Staphylococcus aureus SAUSA300_2474 (Thioredoxin domain-containing protein)

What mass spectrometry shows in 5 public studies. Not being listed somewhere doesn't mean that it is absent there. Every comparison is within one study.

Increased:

* 500 µM 2,2-dipyridyl (6 h) vs untreated [Staphylococcus aureus USA300 LAC wild-type cells grown in TSB]: 1.6× (n=3)
* 6 µM L15 (5 h) vs DMSO [Staphylococcus aureus USA300 Lac (JE2) cells]: 2.4× (n=4)
* 16 h vs 3 h of growth [cells of Staphylococcus aureus USA300 LAC grown in TSB]: 2.6× (n=4)

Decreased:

* growth on bovine serum vs growth on BHI [Staphylococcus aureus JE2 (MRSA) cultures grown on agar]: 1.6× (n=5)
* growth in milk vs growth on BHI [Staphylococcus aureus JE2 (MRSA) cultures grown on agar]: 8.7× (n=5)
* growth in milk vs growth on bovine serum [Staphylococcus aureus JE2 (MRSA) cultures grown on agar]: 4.9× (n=5)

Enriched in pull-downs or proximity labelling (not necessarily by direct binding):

* probe Cl-PM-P1 10 µM vs DMSO [probe-labelled Staphylococcus aureus USA300 cells, avidin pull-down]: quantified only in Cl-P1 10 µM (n=4)